nefmb (160 kDa neurofilament protein), Danio rerio

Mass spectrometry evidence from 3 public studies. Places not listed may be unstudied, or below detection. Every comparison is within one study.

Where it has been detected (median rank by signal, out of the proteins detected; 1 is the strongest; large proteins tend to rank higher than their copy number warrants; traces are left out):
- medulla oblongata — no. 41 of 580 (1 study)
- larval trunk — no. 1400 of 5700 (1 study)

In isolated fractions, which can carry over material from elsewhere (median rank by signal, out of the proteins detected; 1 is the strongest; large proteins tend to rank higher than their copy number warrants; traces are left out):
- brain, myelin — no. 140 of 480 (1 study)